## Mus musculus Fbn1 Fibrillin-1

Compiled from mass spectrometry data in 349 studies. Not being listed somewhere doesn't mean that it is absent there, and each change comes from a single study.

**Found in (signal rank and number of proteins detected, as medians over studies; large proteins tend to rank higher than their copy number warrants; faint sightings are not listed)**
back skin dermis [rank 4 of 1900 (1 study)]
ear dermis [rank 5 of 2000 (1 study)]
flexor digitorum brevis muscle [rank 6 of 1700 (1 study)]
gonadal white adipose tissue [rank 6 of 1000 (1 study)]
tendon [rank 20 of 2300 (3 studies, 17 to 330)]
thoracic aorta [rank 39 of 7900 (1 study)]
lung tumor [rank 39 of 5500 (1 study)]
skin fibroblasts [rank 41 of 5400 (1 study)]
fibroblasts [rank 63 of 7900 (1 study)]
lung fibroblasts [rank 60 of 7100 (1 study)]
hepatocellular carcinoma tumor [rank 32 of 1100 (1 study)]
extensor digitorum longus muscle [rank 43 of 1600 (1 study)]
gonadal adipose tissue [rank 100 of 6400 (1 study)]
superior mesenteric artery [rank 65 of 2400 (1 study)]
pulmonary artery smooth muscle cells [rank 64 of 2200 (1 study)]
TtT/GF cells [rank 61 of 2000 (1 study)]
sublingual gland [rank 87 of 3900 (1 study)]
cecal submucosal edema [rank 68 of 2100 (1 study)]
subcutaneous adipose tissue [rank 120 of 6200 (2 studies, 100 to 140)]
subcutaneous white adipose tissue [rank 120 of 5900 (2 studies, 82 to 160)]
gonadal white adipocytes [rank 160 of 7600 (1 study)]
pancreatic ductal adenocarcinoma xenograft (Homo sapiens with Mus musculus) [rank 97 of 2800 (1 study)]
muscle [rank 110 of 3500 (2 studies, 56 to 160)]
visceral adipose tissue [rank 150 of 6300 (2 studies, 60 to 240)]
diaphragm [rank 150 of 6100 (1 study)]
epididymal white adipose tissue [rank 130 of 4800 (3 studies, 120 to 1300)]
sciatic nerve [rank 140 of 5500 (6 studies, 42 to 1400)]
colon (Mus musculus with Citrobacter rodentium) [rank 140 of 4700 (1 study)]
submandibular gland [rank 130 of 3900 (1 study)]
ovary [rank 190 of 6900 (2 studies, 160 to 220)]
cornea [rank 75 of 1000 (2 studies, 64 to 86)]
embryo head [rank 230 of 7400 (1 study)]
cornea (Mus musculus with Homo sapiens) [rank 79 of 830 (1 study)]
mammary xenograft tumor (Homo sapiens with Mus musculus) [rank 250 of 8100 (1 study)]
small intestine [rank 240 of 6900 (1 study)]
skeletal muscle fibers [rank 100 of 1000 (2 studies, 96 to 110)]
paw skin [rank 270 of 6900 (2 studies, 210 to 330)]
dorsal root ganglion [rank 310 of 8800 (2 studies, 250 to 370)]
small mesenteric artery [rank 110 of 1100 (1 study)]
middle cerebral artery [rank 120 of 1100 (1 study)]
forepaw [rank 220 of 3500 (1 study)]
aorta [rank 200 of 2800 (6 studies, 71 to 530)]
lacrimal gland [rank 160 of 1500 (1 study)]
soleus muscle [rank 250 of 3500 (8 studies, middle half 200 to 340)]
right atrium [rank 320 of 5500 (2 studies, 300 to 340)]
kidney glomerulus [rank 410 of 8800 (1 study)]
right ventricle [rank 340 of 4800 (4 studies, 300 to 680)]
colon [rank 290 of 3300 (10 studies, middle half 160 to 1000)]
adipose tissue [rank 410 of 6500 (1 study)]
heart left ventricle [rank 290 of 2900 (7 studies, 63 to 1100)]
skeletal muscle [rank 310 of 3200 (16 studies, middle half 160 to 460)]
stomach [rank 490 of 7700 (3 studies, 350 to 580)]
left ventricle [rank 380 of 4700 (6 studies, 190 to 1900)]
cardiac outflow tract [rank 450 of 6200 (1 study)]
plantaris muscle [rank 100 of 300 (1 study)]
thymus [rank 530 of 7900 (2 studies, 430 to 630)]
periodontal ligament [rank 140 of 500 (1 study)]
skin [rank 320 of 2600 (4 studies, 49 to 520)]
left atrium [rank 470 of 5300 (2 studies, 340 to 590)]
heart [rank 380 of 3500 (32 studies, middle half 190 to 570)]
gastrocnemius muscle [rank 350 of 2700 (7 studies, 210 to 500)]
lung [rank 520 of 5400 (20 studies, middle half 220 to 1200)]
quadriceps muscle [rank 430 of 3100 (3 studies, 91 to 500)]
rectus femoris muscle [rank 410 of 2700 (1 study)]
brown adipose tissue [rank 560 of 4500 (10 studies, middle half 310 to 960)]
tibialis anterior muscle [rank 390 of 1900 (4 studies, 320 to 450)]
distal colon [rank 710 of 6000 (1 study)]
triceps brachii muscle [rank 430 of 2000 (1 study)]
muscle-tendon junction [rank 580 of 3400 (1 study)]
glomeruli [rank 990 of 9700 (1 study)]
ileum (Mus musculus with Schistosoma mansoni) [rank 350 of 1100 (1 study)]
aortic arch [rank 490 of 1900 (2 studies, 22 to 960)]
pancreas [rank 990 of 7000 (3 studies, 560 to 1400)]
blood plasma [rank 480 of 1600 (2 studies, 280 to 690)]
large intestine [rank 1000 of 7300 (1 study)]
intestinal smooth muscle [rank 390 of 960 (1 study)]
abscess interface (Mus musculus with Staphylococcus aureus) [rank 630 of 2200 (1 study)]
cecum [rank 940 of 4200 (1 study)]
amniotic fluid [rank 340 of 530 (1 study)]
proximal colon [rank 1200 of 5900 (1 study)]
embryonic fibroblasts [rank 1200 of 6400 (17 studies, middle half 670 to 2300)]
pericytes [rank 1100 of 5000 (1 study)]
cortical GFP-negative cells [rank 1100 of 4700 (1 study)]
cardiomyocytes [rank 720 of 1800 (3 studies, 87 to 3400)]
jejunum [rank 1200 of 5400 (3 studies, 150 to 2800)]
mesangial cells [rank 1000 of 3500 (1 study)]
cortical astrocytes [rank 1400 of 6500 (1 study)]
testis [rank 1500 of 7200 (5 studies, 610 to 3100)]
lung neutrophils [rank 1100 of 3800 (1 study)]
spleen [rank 1500 of 7500 (9 studies, middle half 1100 to 2400)]
aortic root [rank 890 of 2400 (1 study)]
glomerulus [rank 1200 of 4200 (5 studies, 340 to 1300)]
fetal liver HSPCs [rank 1200 of 3800 (1 study)]
neuroblastoma tumor [rank 1700 of 8200 (2 studies, 1500 to 1900)]
tenocytes [rank 1500 of 6200 (1 study)]
intestine [rank 1500 of 6000 (4 studies, 670 to 2100)]
bone marrow [rank 1300 of 4400 (4 studies, 860 to 2300)]
intestinal crypt (Paneth cell-enriched) [rank 630 of 1000 (1 study)]
cerebrospinal fluid [rank 900 of 1900 (3 studies, 860 to 1000)]
back skin [rank 1200 of 3600 (1 study)]
ileum [rank 830 of 1600 (3 studies, 340 to 990)]
blood myeloid cells [rank 1700 of 6000 (1 study)]
preosteoclasts [rank 1700 of 5600 (1 study)]
intestinal crypts [rank 1400 of 3800 (2 studies, 170 to 2700)]
3T3-L1 adipocytes [rank 1300 of 3000 (1 study)]
prostate [rank 1300 of 3100 (2 studies, 1200 to 1500)]
liver-recruited macrophages [rank 1700 of 4600 (1 study)]
lymph node fibroblastic reticular cells [rank 1300 of 2800 (1 study)]
synovial fluid [rank 1100 of 2000 (1 study)]
kidney [rank 2000 of 5900 (16 studies, middle half 1100 to 2800)]
cerebral microvessels [rank 1300 of 2300 (1 study)]
lineage-negative bone marrow cells [rank 1700 of 4000 (1 study)]
podocytes [rank 2700 of 7400 (1 study)]
circle of Willis [rank 2000 of 4000 (1 study)]
heart infarct border zone [rank 1700 of 2900 (1 study)]
neural retina [rank 2300 of 5300 (1 study)]
bone marrow-derived macrophages [rank 2700 of 6400 (4 studies, 810 to 3800)]
pancreatic islets [rank 2800 of 7000 (2 studies, 450 to 5200)]
CD4+ T cells [rank 2900 of 7200 (2 studies, 1500 to 4400)]
NSC-34 cells [rank 2800 of 6300 (1 study)]
liver [rank 2600 of 5700 (19 studies, middle half 1500 to 4000)]
retina [rank 2800 of 6100 (2 studies, 440 to 5100)]
forearm bone [rank 2900 of 6400 (1 study)]
alveolar type 2 cells [rank 2200 of 3700 (1 study)]
head [rank 2900 of 5800 (1 study)]
N9 microglia [rank 3000 of 6300 (1 study)]
kidney tubules [rank 3000 of 6100 (2 studies, 2900 to 3100)]
nucleus pulposus [rank 2600 of 4300 (1 study)]
hypothalamus [rank 3200 of 6300 (1 study)]
brain [rank 3500 of 6900 (4 studies, 680 to 5100)]
activated CD4+ T cells [rank 3000 of 4600 (2 studies, 2800 to 3200)]
AML cells [rank 3500 of 5600 (1 study)]
spinal cord neural stem cells [rank 3500 of 5400 (1 study)]
NIH-3T3 cells [rank 4100 of 6800 (1 study)]
somites [rank 4300 of 7500 (1 study)]
bloodstream-form parasites (Trypanosoma brucei brucei with Mus musculus) [rank 3700 of 5300 (1 study)]
hippocampus [rank 4000 of 5800 (1 study)]
femur [rank 4200 of 6200 (1 study)]
anterior presomitic mesoderm [rank 5400 of 7800 (1 study)]
cerebral cortex [rank 5800 of 8600 (1 study)]

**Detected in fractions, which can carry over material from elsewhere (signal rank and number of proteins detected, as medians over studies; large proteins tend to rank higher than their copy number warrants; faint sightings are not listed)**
lung, extracellular vesicles [rank 1 of 2600 (1 study)]
MC3T3-E1 cells, matrix vesicles [rank 4 of 1600 (1 study)]
dermal fibroblasts, extracellular matrix [rank 2 of 180 (2 studies, 1 to 2)]
liver, extracellular matrix [rank 6 of 2800 (1 study)]
adipocytes, extracellular vesicles [rank 5 of 1800 (1 study)]
pancreas, extracellular matrix-enriched fraction [rank 7 of 1200 (1 study)]
HEp3 xenograft tumor, extracellular matrix (Homo sapiens with Mus musculus) [rank 3 of 180 (1 study)]
pancreas, extracellular matrix [rank 4 of 200 (1 study)]
heart, decellularized extracellular matrix [rank 15 of 2600 (1 study)]
prostate dorsolateral lobe, extracellular matrix [rank 21 of 1200 (1 study)]
tail tendon, high salt/SDS extract [rank 23 of 1100 (1 study)]
SCLC cells, extracellular vesicles [rank 34 of 2300 (1 study)]
TKE2 cells, extracellular vesicles [rank 30 of 1200 (1 study)]
tail tendon, soluble fraction [rank 46 of 2600 (1 study)]
gonadal white adipocytes, culture medium [rank 88 of 6900 (1 study)]
fibroblasts, culture medium [rank 52 of 1900 (2 studies, 31 to 74)]
dermal fibroblasts, culture medium [rank 30 of 510 (3 studies, 13 to 39)]
gastrocnemius muscle, soluble fraction [rank 97 of 4300 (1 study)]
C2C12 myotubes, culture medium [rank 60 of 1200 (1 study)]
3T3-J2 fibroblasts, culture medium [rank 62 of 1100 (1 study)]
triceps brachii muscle, myofibrillar fraction [rank 42 of 460 (1 study)]
pancreatic stellate cells, culture medium [rank 32 of 260 (1 study)]
early differentiated embryonic stem cells, chromatin [rank 130 of 4200 (1 study)]
liver, decellularized extracellular matrix [rank 26 of 140 (1 study)]
placenta, extracellular vesicles [rank 87 of 1200 (1 study)]
skeletal muscle, integral membranes [rank 100 of 1100 (1 study)]
lung, nuclear extract [rank 300 of 7400 (1 study)]
heart left ventricle, soluble fraction [rank 220 of 3800 (1 study)]
9091 pancreatic cancer cells, culture medium [rank 190 of 2700 (1 study)]
heart, membranes [rank 240 of 3800 (2 studies, 210 to 280)]
small intestine, extracellular vesicles [rank 130 of 900 (1 study)]
MC38 cells, culture medium [rank 200 of 1800 (1 study)]
primary myoblasts, cytoplasm [rank 330 of 3800 (1 study)]
triceps brachii muscle, soluble fraction [rank 150 of 720 (1 study)]
brown adipose tissue, mitochondria [rank 360 of 4300 (1 study)]
skeletal muscle, myofibrillar fraction [rank 190 of 1100 (1 study)]
urinary bladder, integral membranes [rank 250 of 1800 (1 study)]
astrocytes, culture medium [rank 380 of 3400 (1 study)]
skeletal muscle, insoluble fraction [rank 290 of 1800 (1 study)]
dermal microvascular endothelial cells, extracellular vesicles [rank 520 of 3300 (1 study)]
embryonic fibroblasts, membranes [rank 560 of 3700 (1 study)]
heart, mitochondria [rank 520 of 2500 (2 studies, 240 to 790)]
spinal cord, insoluble fraction [rank 700 of 3800 (1 study)]
lung, integral membranes [rank 560 of 2200 (1 study)]
pancreatic cancer cells, culture medium [rank 690 of 2800 (1 study)]
pancreas, soluble fraction [rank 1000 of 4000 (1 study)]
brain and spinal cord, myelin [rank 1300 of 4400 (1 study)]

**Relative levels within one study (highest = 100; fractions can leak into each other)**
mesangial cells 100, glomerular endothelial cells 7
skeletal muscle 100, spleen 86, lung 78, heart 63, down to cerebellum 30
kidney 100, liver 21, brain 15
kidney 100, liver 24, brain 24
subcutaneous white adipose tissue 100, gonadal adipose tissue 77, heart 31, skeletal muscle 25, down to kidney 1
sciatic nerve 100, paw skin 59, dorsal root ganglion 46, dorsal spinal cord 3

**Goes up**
low-quality vs standard-quality feeder layer, medium at 6 h, in conditioned medium of lethally irradiated mouse 3T3-J2 fibroblast feeder cells: 4.8-fold (n=3)
low-quality vs standard-quality feeder layer, medium at 16 h, in conditioned medium of lethally irradiated mouse 3T3-J2 fibroblast feeder cells: 4.7-fold (n=3)
methyl beta-cyclodextrin (24 h) vs vehicle, in membrane fraction of bone marrow cells from INR leukemic mice cultured ex vivo: 2.3-fold (n=3)
T-cadherin siRNA vs control siRNA, in C2C12 mouse myotubes: 1.7-fold (n=4)
treated vs untreated, in distal colon of mice: 1.9-fold (n=8)
120 h vs 0 h, in mouse embryonic stem cell-derived gastruloids: quantified only in 120 h (n=3)
Bud23 knockout (Mck-Cre) vs Cre-negative littermate control, in hearts of 26-day-old Bud23 fl/fl mice: 2.5-fold (n=3)
AAV wild-type Rbm20 vs PBS, in wild-type mice, in hearts of mice: 1.4-fold (n=4)
unilateral ureteral obstruction vs sham operation, in kidney of adult mice: 180-fold (n=5)
hepatocyte Tsc1 knockout with RagA GTP vs wild type, in livers of adult female mice after 24 h fasting: 2-fold (n=4)
bleomycin (21 days) vs PBS, in wild type, in lung of adult C57BL/6J mice: 1.6-fold (n=3)
day 21 vs day 7 of osteogenic differentiation, in matrix vesicles isolated from extracellular matrix of MC3T3-E1 mouse osteoblast cultures: 1.9-fold (n=3)
valinomycin with oleic acid vs valinomycin alone, in mouse NIH-3T3 fibroblasts: quantified only in Valinomycin + oleic acid (n=3)
beta-cell Vps41 knockout vs floxed control, in pancreatic islets of female mice: 4.7-fold (n=3)
ERK inhibitor (24 h) vs DMSO, in primary myoblasts isolated from mouse gastrocnemius muscle and expanded in culture: 4.5-fold (n=3)
rd10 retinal degeneration vs wild type, in retinas of young adult C57BL/6J mice raised in the dark until P28 then in cyclic light: 3.1-fold (n=6)
homozygous R349P desmin knock-in vs wild type, type I fibers, in laser-microdissected type I fibers of soleus and tibialis anterior muscle from mice: 2-fold (n=3)
homozygous R349P desmin knock-in vs wild type, type IIa fibers, in laser-microdissected type IIa fibers of soleus and tibialis anterior muscle from mice: 2.2-fold (n=3)
early pachytene vs zygotene spermatocytes, in sorted male germ cells from mouse testis: 1.7-fold (n=3)
oim/oim vs wild type, C57BL/6J background, in tail tendon of 18-week-old female C57BL/6J mice, high-salt and SDS extract fraction: 2.8-fold (n=3)
exercise training vs sedentary, in triceps muscle of mice: 1.6-fold (n=5)

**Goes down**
high-fat diet vs regular chow diet, 6 months, in aorta of Ldlr-deficient mice: 3-fold (n=4)
1 µM angiotensin II vs control, in small extracellular vesicles from mouse brain endothelial cells: 2.4-fold (n=3)
18 months vs 3 months of age, A30P transgenic, in cerebrospinal fluid of mice: 2-fold (n=6)
DSS-induced colitis vs healthy control, in colon of adult C57BL/6 mice: 1.9-fold (n=2)
200 nM halofuginone (5 h) vs untreated, in eIF2α S/S cells, in mouse embryonic fibroblasts with wild-type eIF2α (S/S): 1.5-fold (n=2)
200 nM halofuginone (5 h) vs untreated, in eIF2α A/A cells, in mouse embryonic fibroblasts with non-phosphorylatable eIF2α (S51A, A/A): 1.7-fold (n=2)
Fbn1 G234D/G234D homozygous mutant vs wild type, in secretome of cultured mouse dermal fibroblasts: 1.7-fold (n=3)
medium from Atg7 knockout adipocytes vs medium from wild type adipocytes, both on high-fat diet, in medium conditioned for 24 h by gonadal white adipose tissue adipocytes from high-fat-diet-fed mice: 1.7-fold (n=4)
Polrmt knockout vs control, in Percoll-purified mitochondria from hearts of mice: 4.1-fold (n=9)
Rbm20 knockout vs wild type, in NP-40 soluble fraction of left ventricles of 14-17 week old mice: 1.3-fold (n=4)
wild-type Citrobacter rodentium infection vs uninfected, in intestinal epithelial cells isolated from the colon of mice: 1.6-fold (n=2)
4 weeks vs 1 week of age, in kidney of C57BL/6J mice: 3.2-fold (n=10)
LPS plus insulin vs saline control, in lung of adult male C57BL/6 mice: 1.6-fold (n=3)
450 mOsm/l medium vs 350 mOsm/l control, both at 37 °C, in quiescent primary lung fibroblasts from mice, grown to confluence in culture: 1.7-fold (n=2)
IgE and IL-33 vs untreated, in cultured primary mouse mast cells: 1.9-fold (n=4)
IgE, IL-4 and IL-33 vs untreated, in cultured primary mouse mast cells: 1.8-fold (n=4)
BB94 vs DMSO, in conditioned medium of cultured pancreatic cancer cells derived from KPCP mouse tumors: 1.6-fold (n=3)
4 weeks vs 1 week of age, in spleen of C57BL/6J mice: 2.6-fold (n=10)

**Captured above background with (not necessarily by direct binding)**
TurboID pull-down vs general negative control, in TurboID streptavidin pull-downs from mouse embryonic fibroblast cells: 4.1-fold (n=5)
BMAL1 pull-down vs IgG control, ZT4, in chromatin immunoprecipitates from formaldehyde-crosslinked lung of C57BL/6N mice: 3.1-fold (n=3)
BMAL1 pull-down vs IgG control, ZT7, in chromatin immunoprecipitates from formaldehyde-crosslinked lung of C57BL/6N mice: 2.2-fold (n=3)

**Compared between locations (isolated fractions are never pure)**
cTECs vs mTECs, in Mus musculus: 1.4-fold lower (n=3)
distal vs proximal colon epithelium, in Mus musculus: 1.8-fold higher (n=4)
dorsal spinal cord vs dorsal root ganglia, in Mus musculus: 15-fold lower (n=6)
heart vs skeletal muscle, in Mus musculus: 1.7-fold lower (n=4)
kidney vs brain, in Mus musculus: 6.6-fold higher (n=2)
kidney vs brain, in Mus musculus: 4.1-fold higher (n=2)
kidney vs liver, ZT4, in Mus musculus nuclear extract: 3.6-fold higher (n=3)
liver vs brain, in Mus musculus: 1.4-fold higher (n=2)
lung vs liver, in Mus musculus membranes: 920-fold higher (n=3)
lung vs liver, ZT10, in Mus musculus nuclear extract: 39-fold higher (n=3)
mesangial cells vs endothelial cells, in Mus musculus: 14-fold higher (n=5)
type IIb vs type I fibers, in myosin-heavy-chain-immunolabeled, laser-microdissected skeletal muscle fibers from soleus and tibialis anterior of wild-type mice: 1.5-fold lower (n=15)
type IIx vs type I fibers, in myosin-heavy-chain-immunolabeled, laser-microdissected skeletal muscle fibers from soleus and tibialis anterior of wild-type mice: 1.9-fold lower (n=13)
epithelial cell-enriched fraction vs whole jejunum tissue, in Mus musculus: 3.7-fold lower (n=9)

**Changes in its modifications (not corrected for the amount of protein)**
S2566 phosphorylation (Q61554): TNF vs untreated, both insulin-stimulated, in mouse 3T3-L1 adipocytes differentiated in culture: 2.3-fold higher (n=4)
S2566 phosphorylation (Q61554): TNF vs untreated, both unstimulated, in mouse 3T3-L1 adipocytes differentiated in culture: 2.9-fold higher (n=4)
S2704 phosphorylation (Q61554): TNF vs untreated, both insulin-stimulated, in mouse 3T3-L1 adipocytes differentiated in culture: 1.6-fold higher (n=4)